Pseudomonas aeruginosa PA14_56730 Saccharopine dehydrogenase NADP binding domain-containing protein

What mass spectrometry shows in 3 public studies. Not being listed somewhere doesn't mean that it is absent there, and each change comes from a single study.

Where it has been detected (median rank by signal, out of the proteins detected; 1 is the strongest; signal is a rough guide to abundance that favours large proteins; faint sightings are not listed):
  pellicle biofilm [no. 1000 of 1800 (1 study)]

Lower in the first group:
  nutrient-replete growth vs 48 h nitrogen starvation — Pseudomonas aeruginosa UCBPP-PA14 cells in MOPS minimal medium — 12x (n=4)
  3 h vs 1 h of growth — Pseudomonas aeruginosa PA14 liquid cultures — 1.8x (n=4)